== Rattus norvegicus Synaptonemal complex protein 3 (Sycp3) ==

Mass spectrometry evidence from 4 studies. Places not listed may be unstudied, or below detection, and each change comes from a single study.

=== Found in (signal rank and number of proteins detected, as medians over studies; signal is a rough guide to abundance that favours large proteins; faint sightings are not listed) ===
• spermatocytes	#320 of 4300 (1 study)
• Sertoli cells	#880 of 4400 (1 study)
• spermatids	#960 of 4200 (1 study)
• testis	#1300 of 2900 (3 studies, 1200 to 2300)

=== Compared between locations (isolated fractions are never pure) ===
• testis vs liver, both fresh frozen [Rattus norvegicus]: quantified only in testis frozen (n=4)